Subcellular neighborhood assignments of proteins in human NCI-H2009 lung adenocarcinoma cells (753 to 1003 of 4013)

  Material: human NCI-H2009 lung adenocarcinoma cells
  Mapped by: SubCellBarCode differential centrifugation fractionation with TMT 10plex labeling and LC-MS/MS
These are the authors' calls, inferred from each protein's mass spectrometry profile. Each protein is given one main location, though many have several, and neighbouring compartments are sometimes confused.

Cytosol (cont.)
gene	description	note
RNF10	E3 ubiquitin-protein ligase RNF10	
RNF126	E3 ubiquitin-protein ligase RNF126	
RNF166	E3 ubiquitin-protein ligase RNF166	
RNF213	E3 ubiquitin-protein ligase RNF213	
RNH1	Ribonuclease inhibitor	
RPAP2	Putative RNA polymerase II subunit B1 CTD phosphatase RPAP2	
RPS6KC1	Ribosomal protein S6 kinase delta-1	
RPUSD1	RNA pseudouridylate synthase domain-containing protein 1	
RRAGA	Ras-related GTP-binding protein A	
RRAGC	Ras-related GTP-binding protein C	
RRAGD	Ras-related GTP-binding protein D	
RRM2B	Ribonucleoside-diphosphate reductase subunit M2 B	
RTCA	RNA 3'-terminal phosphate cyclase	UniProt's location: nucleus and nucleoplasm
RTKN2	Rhotekin-2	
RUNDC1	RUN domain-containing protein 1	
RUNX2	Runt-related transcription factor 2	
RUSC2	AP-4 complex accessory subunit RUSC2	
RWDD1	RWD domain-containing protein 1	
RWDD4	RWD domain-containing protein 4	
S100A13	Protein S100-A13	
S100A2	Protein S100-A2	
S100A6	Protein S100-A6	
SAMD9	Sterile alpha motif domain-containing protein 9	
SAR1B	Small COPII coat GTPase SAR1B	
SARS	Serine--tRNA ligase, cytoplasmic	
SASS6	Spindle assembly abnormal protein 6 homolog	
SAT1	Diamine acetyltransferase 1	
SBDS	Ribosome maturation protein SBDS	
SCRN1	Secernin-1	
SCRN3	Secernin-3	
SDCBP2	Syntenin-2	
SEC14L1	SEC14-like protein 1	
SEC16A	Protein transport protein Sec16A	
SEC23A	Protein transport protein Sec23A	
SEC23IP	SEC23-interacting protein	
SEC24C	Protein transport protein Sec24C	
SEPHS2	Selenide, water dikinase 2	
SERF2	Small EDRK-rich factor 2	
SERPINB1	Leukocyte elastase inhibitor	
SERPINB6	Serpin B6	
SERPINB8	Serpin B8	
SESN1	Sestrin-1	
SETD7	Histone-lysine N-methyltransferase SETD7	UniProt's location: nucleus and chromosome
SGTA	Small glutamine-rich tetratricopeptide repeat-containing protein alpha	
SH2D3A	SH2 domain-containing protein 3A	
SH3BGRL	Adapter SH3BGRL	
SH3BGRL3	SH3 domain-binding glutamic acid-rich-like protein 3	
SH3BP5	SH3 domain-binding protein 5	
SH3BP5L	SH3 domain-binding protein 5-like	
SH3D21	SH3 domain-containing protein 21	
SH3GLB1	Endophilin-B1	
SH3GLB2	Endophilin-B2	
SH3RF3	E3 ubiquitin-protein ligase SH3RF3	
SHC1	SHC-transforming protein 1	
SHCBP1	SHC SH2 domain-binding protein 1	
SHROOM3	Protein Shroom3	
SHROOM4	Protein Shroom4	
SKA1	SKA complex subunit 1	
SLAIN2	SLAIN motif-containing protein 2	
SLC2A8	Solute carrier family 2, facilitated glucose transporter member 8	
SMAD3	Mothers against decapentaplegic homolog 3	
SMAP1	Stromal membrane-associated protein 1	UniProt's location: cell membrane
SMC4	Structural maintenance of chromosomes protein 4	
SMCR8	Guanine nucleotide exchange protein SMCR8	
SMG1	Serine/threonine-protein kinase SMG1	
SMG7	Nonsense-mediated mRNA decay factor SMG7	
SNAP29	Synaptosomal-associated protein 29	
SNAPC5	snRNA-activating protein complex subunit 5	UniProt's location: nucleus
SNX1	Sorting nexin-1	UniProt's location: endosome membrane and Golgi
SNX17	Sorting nexin-17	
SNX21	Sorting nexin-21	
SNX3	Sorting nexin-3	
SNX33	Sorting nexin-33	
SNX5	Sorting nexin-5	
SNX7	Sorting nexin-7	UniProt's location: early endosome membrane
SNX8	Sorting nexin-8	UniProt's location: early endosome membrane
SOS2	Son of sevenless homolog 2	
SOX4	Transcription factor SOX-4	UniProt's location: nucleus
SPART	Spartin	
SPATA2L	Spermatogenesis-associated protein 2-like protein	
SPC24	Kinetochore protein Spc24	UniProt's location: nucleus and chromosome
SPG11	Spatacsin	
SRGAP1	SLIT-ROBO Rho GTPase-activating protein 1	
SRGAP2C	SLIT-ROBO Rho GTPase-activating protein 2C	
SRGAP3	SLIT-ROBO Rho GTPase-activating protein 3	
SRI	Sorcin	
SSH1	Protein phosphatase Slingshot homolog 1	
STARD10	START domain-containing protein 10	
STIL	SCL-interrupting locus protein	
STK11	Serine/threonine-protein kinase STK11	
STK17B	Serine/threonine-protein kinase 17B	UniProt's location: nucleus and cell membrane
STRN4	Striatin-4	
STUB1	E3 ubiquitin-protein ligase CHIP	
STXBP5	Syntaxin-binding protein 5	
STYX	Serine/threonine/tyrosine-interacting protein	
SULT1A1	Sulfotransferase 1A1	
SYAP1	Synapse-associated protein 1	
SYCE3	Synaptonemal complex central element protein 3	UniProt's location: nucleus and chromosome
TAGLN2	Transgelin-2	
TANGO6	Transport and Golgi organization protein 6 homolog	UniProt's location: membrane
TBC1D1	TBC1 domain family member 1	UniProt's location: nucleus
TBC1D10B	TBC1 domain family member 10B	
TBC1D16	TBC1 domain family member 16	
TBC1D23	TBC1 domain family member 23	
TBC1D24	TBC1 domain family member 24	
TBC1D9B	TBC1 domain family member 9B	UniProt's location: membrane
TBCB	Tubulin-folding cofactor B	
TCAF2	TRPM8 channel-associated factor 2	UniProt's location: cell membrane
TCP1	T-complex protein 1 subunit alpha	
TCP11L2	T-complex protein 11-like protein 2	
TDRD9	ATP-dependent RNA helicase TDRD9	
TEC	Tyrosine-protein kinase Tec	
TECPR2	Tectonin beta-propeller repeat-containing protein 2	
TEKT1	Tektin-1	
TELO2	Telomere length regulation protein TEL2 homolog	
TEX30	Testis-expressed protein 30	
TFG	Protein TFG	UniProt's location: endoplasmic reticulum
TGFBR3	Transforming growth factor beta receptor type 3	UniProt's location: cell membrane and secreted
TGFBRAP1	Transforming growth factor-beta receptor-associated protein 1	
THOP1	Thimet oligopeptidase	
TLNRD1	Talin rod domain-containing protein 1	
TMCO4	Transmembrane and coiled-coil domain-containing protein 4	UniProt's location: membrane
TMCO6	Transmembrane and coiled-coil domain-containing protein 6	UniProt's location: membrane
TMOD2	Tropomodulin-2	
TMOD3	Tropomodulin-3	
TNFAIP2	Tumor necrosis factor alpha-induced protein 2	
TNIK	TRAF2 and NCK-interacting protein kinase	
TNIP1	TNFAIP3-interacting protein 1	
TNKS1BP1	182 kDa tankyrase-1-binding protein	
TOM1L2	TOM1-like protein 2	
TPD52	Tumor protein D52	
TPD52L1	Tumor protein D53	
TPD52L2	Tumor protein D54	
TPI1	Triosephosphate isomerase	
TRAF5	TNF receptor-associated factor 5	
TRAPPC1	Trafficking protein particle complex subunit 1	UniProt's location: Golgi and endoplasmic reticulum
TRAPPC10	Trafficking protein particle complex subunit 10	UniProt's location: Golgi
TRAPPC11	Trafficking protein particle complex subunit 11	UniProt's location: Golgi
TRAPPC12	Trafficking protein particle complex subunit 12	UniProt's location: endoplasmic reticulum and nucleus
TRAPPC13	Trafficking protein particle complex subunit 13	
TRAPPC2L	Trafficking protein particle complex subunit 2-like protein	
TRAPPC3	Trafficking protein particle complex subunit 3	UniProt's location: Golgi and endoplasmic reticulum
TRAPPC4	Trafficking protein particle complex subunit 4	UniProt's location: postsynaptic cell membrane and Golgi
TRAPPC5	Trafficking protein particle complex subunit 5	UniProt's location: Golgi and endoplasmic reticulum
TRAPPC6A	Trafficking protein particle complex subunit 6A	UniProt's location: Golgi and endoplasmic reticulum
TRAPPC6B	Trafficking protein particle complex subunit 6B	UniProt's location: Golgi and endoplasmic reticulum
TRAPPC9	Trafficking protein particle complex subunit 9	
TRIM25	E3 ubiquitin/ISG15 ligase TRIM25	
TRIM38	E3 ubiquitin-protein ligase TRIM38	
TRIOBP	TRIO and F-actin-binding protein	
TRIP4	Activating signal cointegrator 1	
TRMT112	Multifunctional methyltransferase subunit TRM112-like protein	
TRMT44	Probable tRNA (uracil-O(2)-)-methyltransferase	
TSC2	Tuberin	
TSEN15	tRNA-splicing endonuclease subunit Sen15	UniProt's location: nucleus and nucleolus
TSG101	Tumor susceptibility gene 101 protein	
TSNAX	Translin-associated protein X	
TSTD1	Thiosulfate:glutathione sulfurtransferase	
TTC1	Tetratricopeptide repeat protein 1	
TTC12	Tetratricopeptide repeat protein 12	
TTC26	Alternative protein TTC26	
TTC28	Tetratricopeptide repeat protein 28	
TTC5	Tetratricopeptide repeat protein 5	
TTI1	TELO2-interacting protein 1 homolog	
TTI2	TELO2-interacting protein 2	
TTLL12	Tubulin--tyrosine ligase-like protein 12	
TTLL4	Tubulin monoglutamylase TTLL4	
TTPAL	Alpha-tocopherol transfer protein-like	
TUBA8	Tubulin alpha-8 chain	
TUBB1	Tubulin beta-1 chain	
TUBG1	Tubulin gamma-1 chain	
TUBG2	Tubulin gamma-2 chain	
TUBGCP2	Gamma-tubulin complex component 2	
TUBGCP3	Gamma-tubulin complex component 3	
TUBGCP4	Gamma-tubulin complex component 4	
TUBGCP5	Gamma-tubulin complex component 5	
TUBGCP6	Gamma-tubulin complex component 6	
TXLNA	Alpha-taxilin	
TXLNG	Gamma-taxilin	
TXN	Thioredoxin	
UACA	Uveal autoantigen with coiled-coil domains and ankyrin repeats	
UBA1	Ubiquitin-like modifier-activating enzyme 1	
UBAP2	Ubiquitin-associated protein 2	
UBE2D2	Ubiquitin-conjugating enzyme E2 D2	
UBE2D4	Ubiquitin-conjugating enzyme E2 D4	
UBE2F	NEDD8-conjugating enzyme UBE2F	
UBE2Q1	Ubiquitin-conjugating enzyme E2 Q1	
UBE2T	Ubiquitin-conjugating enzyme E2 T	UniProt's location: nucleus
UBE3D	E3 ubiquitin-protein ligase E3D	
UBFD1	Ubiquitin domain-containing protein UBFD1	
UBR4	E3 ubiquitin-protein ligase UBR4	
UBXN1	UBX domain-containing protein 1	
UBXN2A	UBX domain-containing protein 2A	
UCHL1	Ubiquitin carboxyl-terminal hydrolase isozyme L1	
UCHL5	Ubiquitin carboxyl-terminal hydrolase isozyme L5	
UCK2	Uridine-cytidine kinase 2	
UEVLD	Ubiquitin-conjugating enzyme E2 variant 3	
UGDH	UDP-glucose 6-dehydrogenase	
ULK3	Serine/threonine-protein kinase ULK3	
UNK	RING finger protein unkempt homolog	
URI1	Unconventional prefoldin RPB5 interactor 1	
URM1	Ubiquitin-related modifier 1	
UROD	Uroporphyrinogen decarboxylase	
USP14	Ubiquitin carboxyl-terminal hydrolase 14	
USP16	Ubiquitin carboxyl-terminal hydrolase 16	
USP18	Ubl carboxyl-terminal hydrolase 18	
USP40	Ubiquitin carboxyl-terminal hydrolase 40	
USP5	Ubiquitin carboxyl-terminal hydrolase 5	
USP53	Ubiquitin carboxyl-terminal hydrolase 53	UniProt's location: cell junction and tight junction
USP9Y	Ubiquitin carboxyl-terminal hydrolase 9Y	
VAT1	Synaptic vesicle membrane protein VAT-1 homolog	
VIL1	Villin-1	
VPS11	Vacuolar protein sorting-associated protein 11 homolog	
VPS13C	Intermembrane lipid transfer protein VPS13C	UniProt's location: mitochondrion and lipid droplet
VPS16	Vacuolar protein sorting-associated protein 16 homolog	
VPS18	Vacuolar protein sorting-associated protein 18 homolog	
VPS33A	Vacuolar protein sorting-associated protein 33A	
VPS39	Vam6/Vps39-like protein	
VPS8	Vacuolar protein sorting-associated protein 8 homolog	UniProt's location: early endosome
WASF1	Actin-binding protein WASF1	
WASF2	Actin-binding protein WASF2	
WDFY2	WD repeat and FYVE domain-containing protein 2	
WDFY3	WD repeat and FYVE domain-containing protein 3	
WDR13	WD repeat-containing protein 13	UniProt's location: nucleus
WDR41	WD repeat-containing protein 41	
WDR45	WD repeat domain phosphoinositide-interacting protein 4	
WDR6	tRNA (34-2'-O)-methyltransferase regulator WDR6	
WDR7	WD repeat-containing protein 7	
WDR73	Integrator complex assembly factor WDR73	
WDR81	WD repeat-containing protein 81	
WDR91	WD repeat-containing protein 91	UniProt's location: early endosome membrane and late endosome membrane
WDSUB1	WD repeat, SAM and U-box domain-containing protein 1	
WNT8B	Protein Wnt-8b	UniProt's location: secreted and extracellular space
WWTR1	WW domain-containing transcription regulator protein 1	
XPO1	Exportin-1	
XPOT	Exportin-T	
XRN1	5'-3' exoribonuclease 1	
YAP1	Transcriptional coactivator YAP1	
ZFAND2B	AN1-type zinc finger protein 2B	UniProt's location: endoplasmic reticulum
ZFAND6	AN1-type zinc finger protein 6	
ZFYVE1	Zinc finger FYVE domain-containing protein 1	UniProt's location: Golgi and endoplasmic reticulum
ZFYVE19	Abscission/NoCut checkpoint regulator	
ZFYVE9	Zinc finger FYVE domain-containing protein 9	
ZMYM5	Zinc finger MYM-type protein 5	UniProt's location: nucleus
ZNF227	Zinc finger protein 227	UniProt's location: nucleus
ZNF277	Zinc finger protein 277	UniProt's location: nucleus
ZNF570	Zinc finger protein 570	UniProt's location: nucleus
ZNFX1	NFX1-type zinc finger-containing protein 1	
ZNHIT2	Zinc finger HIT domain-containing protein 2	
ZNRF2	E3 ubiquitin-protein ligase ZNRF2	
ZSWIM8	Zinc finger SWIM domain-containing protein 8	